# PP_0777 Glutathione peroxidase in Pseudomonas putida

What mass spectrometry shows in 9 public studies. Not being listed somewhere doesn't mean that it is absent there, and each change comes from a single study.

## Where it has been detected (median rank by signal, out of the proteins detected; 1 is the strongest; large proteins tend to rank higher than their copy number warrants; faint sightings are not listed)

* cultured cells	rank 1100 of 2100 (9 studies)

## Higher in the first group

* Pseudomonas putida KT2440 engineered strain 2595; 24 h vs 8 h in deepwell plates: 1.7× (n=3)

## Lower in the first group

* engineered Pseudomonas putida KT2440 strain grown in M9 minimal medium; L-malate added to D-alanine vs D-alanine alone: 2.2× (n=3)